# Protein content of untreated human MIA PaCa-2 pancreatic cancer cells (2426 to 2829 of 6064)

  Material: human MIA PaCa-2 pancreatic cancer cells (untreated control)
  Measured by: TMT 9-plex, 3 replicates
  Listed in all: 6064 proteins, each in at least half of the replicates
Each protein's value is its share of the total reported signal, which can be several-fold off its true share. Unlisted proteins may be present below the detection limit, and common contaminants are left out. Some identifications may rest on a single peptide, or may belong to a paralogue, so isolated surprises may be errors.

| rank | gene | accession | share (ppm) |
| --- | --- | --- | --- |
| 2426 | PLA2G15 | Q8NCC3 | 91 |
| 2427 | RTN4IP1 | Q8WWV3 | 91 |
| 2428 | EXOC2 | Q96KP1 | 91 |
| 2429 | PI4K2A | Q9BTU6 | 91 |
| 2430 | COG5 | Q9UP83 | 91 |
| 2431 | PPP4R2 | Q9NY27 | 91 |
| 2432 | PPP1CA | P62136 | 91 |
| 2433 | SH3BGRL3 | Q9H299 | 91 |
| 2434 | NDUFA8 | P51970 | 91 |
| 2435 | EP400 | Q96L91 | 91 |
| 2436 | TAX1BP3 | O14907 | 91 |
| 2437 | DDT | P30046 | 91 |
| 2438 | PFDN4 | Q9NQP4 | 91 |
| 2439 | RER1 | O15258 | 91 |
| 2440 | GCC2 | Q8IWJ2 | 90 |
| 2441 | PSMD10 | O75832 | 90 |
| 2442 | PSMD7 | P51665 | 90 |
| 2443 | ABCB8 | Q9NUT2 | 90 |
| 2444 | ARL6IP5 | O75915 | 90 |
| 2445 | DCTN3 | O75935 | 90 |
| 2446 | CCDC137 | Q6PK04 | 90 |
| 2447 | ZMYM3 | Q14202 | 90 |
| 2448 | TUBB2A | Q13885 | 90 |
| 2449 | THOC3 | Q96J01 | 90 |
| 2450 | TRIM33 | Q9UPN9 | 90 |
| 2451 | PRMT3 | O60678 | 90 |
| 2452 | FHL2 | Q14192 | 90 |
| 2453 | CTSZ | Q9UBR2 | 90 |
| 2454 | QTRT2 | Q9H974 | 90 |
| 2455 | BOLA2 | Q9H3K6 | 90 |
| 2456 | LSM7 | Q9UK45 | 90 |
| 2457 | EHMT1 | Q9H9B1 | 90 |
| 2458 | SNX1 | Q13596 | 89 |
| 2459 | NDUFB5 | O43674 | 89 |
| 2460 | ACOX1 | Q15067 | 89 |
| 2461 | WDR18 | Q9BV38 | 89 |
| 2462 | CNPY3 | Q9BT09 | 89 |
| 2463 | MECP2 | P51608 | 89 |
| 2464 | CTBP2 | P56545 | 89 |
| 2465 | UBE2K | P61086 | 89 |
| 2466 | TRMT1L | Q7Z2T5 | 89 |
| 2467 | MRPL17 | Q9NRX2 | 89 |
| 2468 | BRK1 | Q8WUW1 | 89 |
| 2469 | SNX9 | Q9Y5X1 | 89 |
| 2470 | EMC8 | O43402 | 89 |
| 2471 | TELO2 | Q9Y4R8 | 89 |
| 2472 | STX12 | Q86Y82 | 88 |
| 2473 | NOP53 | Q9NZM5 | 88 |
| 2474 | NAGK | Q9UJ70 | 88 |
| 2475 | FTH1 | P02794 | 88 |
| 2476 | RPA3 | P35244 | 88 |
| 2477 | NCBP2 | P52298 | 88 |
| 2478 | RSL24D1 | Q9UHA3 | 88 |
| 2479 | BAZ2A | Q9UIF9 | 88 |
| 2480 | SLX9 | Q9NSI2 | 88 |
| 2481 | SCAMP3 | O14828 | 88 |
| 2482 | FNBP4 | Q8N3X1 | 88 |
| 2483 | LARP7 | Q4G0J3 | 88 |
| 2484 | DCAF8 | Q5TAQ9 | 88 |
| 2485 | NMT2 | O60551 | 88 |
| 2486 | UBXN6 | Q9BZV1 | 88 |
| 2487 | AP3M1 | Q9Y2T2 | 88 |
| 2488 | CIAO1 | O76071 | 88 |
| 2489 | SF3B5 | Q9BWJ5 | 88 |
| 2490 | MRPL13 | Q9BYD1 | 88 |
| 2491 | SEL1L | Q9UBV2 | 88 |
| 2492 | ARHGEF12 | Q9NZN5 | 87 |
| 2493 | MCM3AP | O60318 | 87 |
| 2494 | SARS2 | Q9NP81 | 87 |
| 2495 | NDUFV3 | P56181 | 87 |
| 2496 | USP15 | Q9Y4E8 | 87 |
| 2497 | EHBP1L1 | Q8N3D4 | 87 |
| 2498 | METAP1 | P53582 | 87 |
| 2499 | SCARB2 | Q14108 | 87 |
| 2500 | BLMH | Q13867 | 87 |
| 2501 | C3 | P01024 | 87 |
| 2502 | NELFA | Q9H3P2 | 87 |
| 2503 | BCAR3 | O75815 | 87 |
| 2504 | DIABLO | Q9NR28 | 87 |
| 2505 | RPS19BP1 | Q86WX3 | 87 |
| 2506 | NIPSNAP1 | Q9BPW8 | 87 |
| 2507 | FASTKD2 | Q9NYY8 | 87 |
| 2508 | PPIP5K2 | O43314 | 87 |
| 2509 | SKIC8 | Q9GZS3 | 87 |
| 2510 | WASHC4 | Q2M389 | 87 |
| 2511 | AFF4 | Q9UHB7 | 87 |
| 2512 | SPAG5 | Q96R06 | 87 |
| 2513 | SLC5A3 | P53794 | 87 |
| 2514 | RBMXL1 | Q96E39 | 86 |
| 2515 | CCDC43 | Q96MW1 | 86 |
| 2516 | XPC | Q01831 | 86 |
| 2517 | COPS8 | Q99627 | 86 |
| 2518 | GTF3C5 | Q9Y5Q8 | 86 |
| 2519 | SEC11A | P67812 | 86 |
| 2520 | MRI1 | Q9BV20 | 86 |
| 2521 | PPCS | Q9HAB8 | 86 |
| 2522 | RMDN1 | Q96DB5 | 86 |
| 2523 | ECT2 | Q9H8V3 | 86 |
| 2524 | POLR2G | P62487 | 85 |
| 2525 | PAK4 | O96013 | 85 |
| 2526 | RAB32 | Q13637 | 85 |
| 2527 | CD59 | P13987 | 85 |
| 2528 | PPIL1 | Q9Y3C6 | 85 |
| 2529 | PHLDB1 | Q86UU1 | 85 |
| 2530 | OCLN | Q16625 | 85 |
| 2531 | COG4 | Q9H9E3 | 85 |
| 2532 | MAPK3 | P27361 | 85 |
| 2533 | TBCC | Q15814 | 85 |
| 2534 | YTHDC1 | Q96MU7 | 85 |
| 2535 | SSU72 | Q9NP77 | 85 |
| 2536 | NDUFS8 | O00217 | 85 |
| 2537 | MYO9B | Q13459 | 85 |
| 2538 | DDAH2 | O95865 | 85 |
| 2539 | TIMM9 | Q9Y5J7 | 85 |
| 2540 | PGP | A6NDG6 | 85 |
| 2541 | PHKB | Q93100 | 84 |
| 2542 | VPS37B | Q9H9H4 | 84 |
| 2543 | FBXO22 | Q8NEZ5 | 84 |
| 2544 | IPO11 | Q9UI26 | 84 |
| 2545 | DPYSL4 | O14531 | 84 |
| 2546 | DAGLB | Q8NCG7 | 84 |
| 2547 | TPM2 | P07951 | 84 |
| 2548 | SDE2 | Q6IQ49 | 84 |
| 2549 | PPP1R2 | P41236 | 84 |
| 2550 | EMC2 | Q15006 | 84 |
| 2551 | NELFB | Q8WX92 | 84 |
| 2552 | QDPR | P09417 | 84 |
| 2553 | PACSIN2 | Q9UNF0 | 84 |
| 2554 | UBE2S | Q16763 | 84 |
| 2555 | DDX31 | Q9H8H2 | 84 |
| 2556 | CORO7 | P57737 | 84 |
| 2557 | PLBD1 | Q6P4A8 | 84 |
| 2558 | DDX55 | Q8NHQ9 | 83 |
| 2559 | ORC3 | Q9UBD5 | 83 |
| 2560 | PGRMC2 | O15173 | 83 |
| 2561 | IFT25 | Q9Y547 | 83 |
| 2562 | SLC35B2 | Q8TB61 | 83 |
| 2563 | GFM2 | Q969S9 | 83 |
| 2564 | EPN1 | Q9Y6I3 | 83 |
| 2565 | SMN1 | Q16637 | 83 |
| 2566 | POLR1E | Q9GZS1 | 83 |
| 2567 | LUC7L | Q9NQ29 | 83 |
| 2568 | SLC35F6 | Q8N357 | 83 |
| 2569 | DAG1 | Q14118 | 83 |
| 2570 | FAM98B | Q52LJ0 | 83 |
| 2571 | MBD3 | O95983 | 83 |
| 2572 | SPIRE1 | Q08AE8 | 83 |
| 2573 | CZIB | Q9NWV4 | 83 |
| 2574 | CDK13 | Q14004 | 83 |
| 2575 | BPNT2 | Q9NX62 | 83 |
| 2576 | OCIAD2 | Q56VL3 | 83 |
| 2577 | ABCB10 | Q9NRK6 | 83 |
| 2578 | MBNL1 | Q9NR56 | 83 |
| 2579 | CEP250 | Q9BV73 | 83 |
| 2580 | NHERF2 | Q15599 | 83 |
| 2581 | CERS2 | Q96G23 | 82 |
| 2582 | C1orf50 | Q9BV19 | 82 |
| 2583 | RABGEF1 | Q9UJ41 | 82 |
| 2584 | INPPL1 | O15357 | 82 |
| 2585 | COA7 | Q96BR5 | 82 |
| 2586 | MIEF2 | Q96C03 | 82 |
| 2587 | STX5 | Q13190 | 82 |
| 2588 | TPD52 | P55327 | 82 |
| 2589 | TIMM21 | Q9BVV7 | 82 |
| 2590 | MAGT1 | Q9H0U3 | 82 |
| 2591 | CYB5B | O43169 | 82 |
| 2592 | CHID1 | Q9BWS9 | 82 |
| 2593 | MEAK7 | Q6P9B6 | 82 |
| 2594 | MRPL48 | Q96GC5 | 82 |
| 2595 | SF3B4 | Q15427 | 82 |
| 2596 | EXOSC2 | Q13868 | 82 |
| 2597 | ISCU | Q9H1K1 | 82 |
| 2598 | GINS3 | Q9BRX5 | 82 |
| 2599 | COA6 | Q5JTJ3 | 81 |
| 2600 | ZCCHC17 | Q9NP64 | 81 |
| 2601 | MRPL53 | Q96EL3 | 81 |
| 2602 | DCPS | Q96C86 | 81 |
| 2603 | NUSAP1 | Q9BXS6 | 81 |
| 2604 | NAA35 | Q5VZE5 | 81 |
| 2605 | PPP1R21 | Q6ZMI0 | 81 |
| 2606 | KIF3B | O15066 | 81 |
| 2607 | SPECC1 | Q5M775 | 81 |
| 2608 | ZFYVE16 | Q7Z3T8 | 81 |
| 2609 | NF1 | P21359 | 81 |
| 2610 | NPEPL1 | Q8NDH3 | 81 |
| 2611 | MIPEP | Q99797 | 81 |
| 2612 | MOSPD2 | Q8NHP6 | 81 |
| 2613 | EDC3 | Q96F86 | 81 |
| 2614 | CLDN11 | O75508 | 81 |
| 2615 | INTS7 | Q9NVH2 | 81 |
| 2616 | MGAT1 | P26572 | 81 |
| 2617 | PPP1CB | P62140 | 81 |
| 2618 | NDUFS4 | O43181 | 81 |
| 2619 | GPX8 | Q8TED1 | 81 |
| 2620 | WIZ | O95785 | 81 |
| 2621 | CD99L2 | Q8TCZ2 | 81 |
| 2622 | GPT2 | Q8TD30 | 81 |
| 2623 | TOR1AIP2 | Q8NFQ8 | 81 |
| 2624 | CSTF2T | Q9H0L4 | 81 |
| 2625 | MRPS23 | Q9Y3D9 | 81 |
| 2626 | RAPH1 | Q70E73 | 80 |
| 2627 | CCDC134 | Q9H6E4 | 80 |
| 2628 | ORC4 | O43929 | 80 |
| 2629 | CBR3 | O75828 | 80 |
| 2630 | PRPSAP1 | Q14558 | 80 |
| 2631 | STX16 | O14662 | 80 |
| 2632 | LANCL1 | O43813 | 80 |
| 2633 | EZH2 | Q15910 | 80 |
| 2634 | STEEP1 | Q9H5V9 | 80 |
| 2635 | UTP3 | Q9NQZ2 | 80 |
| 2636 | TCOF1 | Q13428 | 80 |
| 2637 | DNASE2 | O00115 | 80 |
| 2638 | PURB | Q96QR8 | 80 |
| 2639 | MLF2 | Q15773 | 80 |
| 2640 | PNPLA6 | Q8IY17 | 80 |
| 2641 | WWTR1 | Q9GZV5 | 79 |
| 2642 | TNPO2 | O14787 | 79 |
| 2643 | YTHDF2 | Q9Y5A9 | 79 |
| 2644 | DSP | P15924 | 79 |
| 2645 | GNB2 | P62879 | 79 |
| 2646 | FLAD1 | Q8NFF5 | 79 |
| 2647 | MRPS10 | P82664 | 79 |
| 2648 | MRPL41 | Q8IXM3 | 79 |
| 2649 | PPP2R5C | Q13362 | 79 |
| 2650 | PEX3 | P56589 | 79 |
| 2651 | TOLLIP | Q9H0E2 | 79 |
| 2652 | SNX12 | Q9UMY4 | 79 |
| 2653 | UBL5 | Q9BZL1 | 79 |
| 2654 | EHD2 | Q9NZN4 | 79 |
| 2655 | MCTS1 | Q9ULC4 | 79 |
| 2656 | MVD | P53602 | 79 |
| 2657 | ADPRS | Q9NX46 | 79 |
| 2658 | BCAP29 | Q9UHQ4 | 79 |
| 2659 | FERMT2 | Q96AC1 | 79 |
| 2660 | ADGRE5 | P48960 | 78 |
| 2661 | TRNT1 | Q96Q11 | 78 |
| 2662 | PPP6C | O00743 | 78 |
| 2663 | MICU2 | Q8IYU8 | 78 |
| 2664 | GOLGA1 | Q92805 | 78 |
| 2665 | POLR1C | O15160 | 78 |
| 2666 | UHRF2 | Q96PU4 | 78 |
| 2667 | ASPSCR1 | Q9BZE9 | 78 |
| 2668 | GYG1 | P46976 | 78 |
| 2669 | IRF2BP1 | Q8IU81 | 78 |
| 2670 | SPCS3 | P61009 | 78 |
| 2671 | PTPN23 | Q9H3S7 | 78 |
| 2672 | ENSA | O43768 | 78 |
| 2673 | GORASP2 | Q9H8Y8 | 78 |
| 2674 | SLC12A4 | Q9UP95 | 78 |
| 2675 | LIMS1 | P48059 | 78 |
| 2676 | NOPCHAP1 | Q8N5I9 | 78 |
| 2677 | PNO1 | Q9NRX1 | 78 |
| 2678 | MTCL2 | O94964 | 78 |
| 2679 | ANAPC5 | Q9UJX4 | 78 |
| 2680 | LZIC | Q8WZA0 | 77 |
| 2681 | HINT2 | Q9BX68 | 77 |
| 2682 | PAXBP1 | Q9Y5B6 | 77 |
| 2683 | CTCF | P49711 | 77 |
| 2684 | MLH1 | P40692 | 77 |
| 2685 | PFDN1 | O60925 | 77 |
| 2686 | MRPL27 | Q9P0M9 | 77 |
| 2687 | VKORC1L1 | Q8N0U8 | 77 |
| 2688 | MECR | Q9BV79 | 77 |
| 2689 | LYPLA2 | O95372 | 77 |
| 2690 | LAMTOR1 | Q6IAA8 | 77 |
| 2691 | LAMP1 | P11279 | 77 |
| 2692 | COIL | P38432 | 77 |
| 2693 | ACTR10 | Q9NZ32 | 77 |
| 2694 | ME1 | P48163 | 77 |
| 2695 | OSBPL1A | Q9BXW6 | 77 |
| 2696 | ANK1 | P16157 | 77 |
| 2697 | UBQLN1 | Q9UMX0 | 77 |
| 2698 | MIS18A | Q9NYP9 | 77 |
| 2699 | DR1 | Q01658 | 76 |
| 2700 | SCAF11 | Q99590 | 76 |
| 2701 | PIEZO1 | Q92508 | 76 |
| 2702 | DCAKD | Q8WVC6 | 76 |
| 2703 | OGFR | Q9NZT2 | 76 |
| 2704 | PPIL3 | Q9H2H8 | 76 |
| 2705 | SLU7 | O95391 | 76 |
| 2706 | ARHGAP17 | Q68EM7 | 76 |
| 2707 | PIGT | Q969N2 | 76 |
| 2708 | ACSL4 | O60488 | 76 |
| 2709 | SAR1B | Q9Y6B6 | 76 |
| 2710 | STX8 | Q9UNK0 | 76 |
| 2711 | ARK2N | Q96B23 | 76 |
| 2712 | CHD1L | Q86WJ1 | 76 |
| 2713 | DCUN1D1 | Q96GG9 | 76 |
| 2714 | RNASEH2A | O75792 | 76 |
| 2715 | ATG5 | Q9H1Y0 | 76 |
| 2716 | DNAJC19 | Q96DA6 | 76 |
| 2717 | SNRPC | P09234 | 76 |
| 2718 | TMEM201 | Q5SNT2 | 76 |
| 2719 | BUD23 | O43709 | 76 |
| 2720 | TMA7 | Q9Y2S6 | 76 |
| 2721 | PIGS | Q96S52 | 76 |
| 2722 | WASF2 | Q9Y6W5 | 76 |
| 2723 | SMC6 | Q96SB8 | 75 |
| 2724 | GTF2F2 | P13984 | 75 |
| 2725 | ARMCX2 | Q7L311 | 75 |
| 2726 | PSMG3 | Q9BT73 | 75 |
| 2727 | RBM5 | P52756 | 75 |
| 2728 | EXOC6 | Q8TAG9 | 75 |
| 2729 | RIPK1 | Q13546 | 75 |
| 2730 | XRN1 | Q8IZH2 | 75 |
| 2731 | KNTC1 | P50748 | 75 |
| 2732 | EIF4E2 | O60573 | 75 |
| 2733 | ERCC3 | P19447 | 75 |
| 2734 | SPRY4 | Q9C004 | 75 |
| 2735 | TMEM97 | Q5BJF2 | 75 |
| 2736 | GTF2E1 | P29083 | 75 |
| 2737 | BCKDHB | P21953 | 75 |
| 2738 | SCAF1 | Q9H7N4 | 75 |
| 2739 | METTL3 | Q86U44 | 75 |
| 2740 | TUBB3 | Q13509 | 75 |
| 2741 | RIOX1 | Q9H6W3 | 74 |
| 2742 | VAV2 | P52735 | 74 |
| 2743 | POMP | Q9Y244 | 74 |
| 2744 | CUSTOS | Q96C57 | 74 |
| 2745 | NUDCD2 | Q8WVJ2 | 74 |
| 2746 | NDUFB6 | O95139 | 74 |
| 2747 | TACC3 | Q9Y6A5 | 74 |
| 2748 | GPX4 | P36969 | 74 |
| 2749 | LSM14A | Q8ND56 | 74 |
| 2750 | CFAP20 | Q9Y6A4 | 74 |
| 2751 | GSTT2B | P0CG30 | 74 |
| 2752 | TTC27 | Q6P3X3 | 74 |
| 2753 | ODR4 | Q5SWX8 | 74 |
| 2754 | CCDC90B | Q9GZT6 | 74 |
| 2755 | FN3K | Q9H479 | 73 |
| 2756 | ATAD2 | Q6PL18 | 73 |
| 2757 | NCK1 | P16333 | 73 |
| 2758 | GSPT2 | Q8IYD1 | 73 |
| 2759 | RIN1 | Q13671 | 73 |
| 2760 | PDCD4 | Q53EL6 | 73 |
| 2761 | RPS6KA1 | Q15418 | 73 |
| 2762 | ARL2 | P36404 | 73 |
| 2763 | NUDT19 | A8MXV4 | 73 |
| 2764 | EXOC8 | Q8IYI6 | 73 |
| 2765 | METAP2 | P50579 | 73 |
| 2766 | C11orf68 | Q9H3H3 | 73 |
| 2767 | TRAPPC8 | Q9Y2L5 | 73 |
| 2768 | TMX4 | Q9H1E5 | 73 |
| 2769 | USP28 | Q96RU2 | 73 |
| 2770 | MRPS18B | Q9Y676 | 73 |
| 2771 | ASCC2 | Q9H1I8 | 73 |
| 2772 | GABARAPL2 | P60520 | 73 |
| 2773 | QSER1 | Q2KHR3 | 73 |
| 2774 | SLC38A2 | Q96QD8 | 73 |
| 2775 | GALNS | P34059 | 73 |
| 2776 | TRIM32 | Q13049 | 73 |
| 2777 | MSH3 | P20585 | 73 |
| 2778 | WASHC3 | Q9Y3C0 | 73 |
| 2779 | COPS7A | Q9UBW8 | 73 |
| 2780 | DNAJB6 | O75190 | 72 |
| 2781 | FASTKD5 | Q7L8L6 | 72 |
| 2782 | UBE2D3 | P61077 | 72 |
| 2783 | ZNF622 | Q969S3 | 72 |
| 2784 | HINT1 | P49773 | 72 |
| 2785 | ATP6AP1 | Q15904 | 72 |
| 2786 | MRRF | Q96E11 | 72 |
| 2787 | USP16 | Q9Y5T5 | 72 |
| 2788 | ALG1 | Q9BT22 | 72 |
| 2789 | ELP2 | Q6IA86 | 72 |
| 2790 | TEAD1 | P28347 | 72 |
| 2791 | SMARCB1 | Q12824 | 72 |
| 2792 | NFAT5 | O94916 | 72 |
| 2793 | THUMPD3 | Q9BV44 | 72 |
| 2794 | NOC4L | Q9BVI4 | 72 |
| 2795 | NDUFAF3 | Q9BU61 | 72 |
| 2796 | CDCP1 | Q9H5V8 | 72 |
| 2797 | MIA2 | Q96PC5 | 72 |
| 2798 | SLC25A4 | P12235 | 71 |
| 2799 | MPG | P29372 | 71 |
| 2800 | SCARB1 | Q8WTV0 | 71 |
| 2801 | ANKRD50 | Q9ULJ7 | 71 |
| 2802 | CHCHD2P9 | Q5T1J5 | 71 |
| 2803 | SOX9 | P48436 | 71 |
| 2804 | TOR4A | Q9NXH8 | 71 |
| 2805 | MTA3 | Q9BTC8 | 71 |
| 2806 | SLC44A2 | Q8IWA5 | 71 |
| 2807 | VAMP7 | P51809 | 71 |
| 2808 | MRPS34 | P82930 | 71 |
| 2809 | NDUFA10 | O95299 | 71 |
| 2810 | SURF1 | Q15526 | 71 |
| 2811 | GINS4 | Q9BRT9 | 71 |
| 2812 | ELP3 | Q9H9T3 | 71 |
| 2813 | MRPL16 | Q9NX20 | 71 |
| 2814 | RAB9A | P51151 | 70 |
| 2815 | TUBB4B | P68371 | 70 |
| 2816 | TXNDC9 | O14530 | 70 |
| 2817 | RSRC2 | Q7L4I2 | 70 |
| 2818 | TIAL1 | Q01085 | 70 |
| 2819 | KYAT3 | Q6YP21 | 70 |
| 2820 | C19orf25 | Q9UFG5 | 70 |
| 2821 | COL1A2 | P08123 | 70 |
| 2822 | BRD3 | Q15059 | 70 |
| 2823 | COA3 | Q9Y2R0 | 70 |
| 2824 | LPP | Q93052 | 70 |
| 2825 | BCL2L12 | Q9HB09 | 70 |
| 2826 | SNRPF | P62306 | 70 |
| 2827 | ATP1B1 | P05026 | 70 |
| 2828 | SNX4 | O95219 | 70 |
| 2829 | ETNK1 | Q9HBU6 | 69 |